Lanosterol synthase erg7 (erg7), Schizosaccharomyces pombe

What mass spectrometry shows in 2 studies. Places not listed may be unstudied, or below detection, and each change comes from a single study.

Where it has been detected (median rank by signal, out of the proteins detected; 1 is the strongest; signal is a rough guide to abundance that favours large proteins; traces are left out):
• cultured cells; #1200 of 3000 (2 studies, 1100 to 1300)

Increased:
• fission yeast p41-nmt1:slp1 cells grown in EMM; thiamine (5 h, slp1 repression) vs 0 h: 1.5-fold (n=4)
• fission yeast p41-nmt1:slp1 cells grown in EMM; thiamine (6 h, slp1 repression) vs 0 h: 1.7-fold (n=4)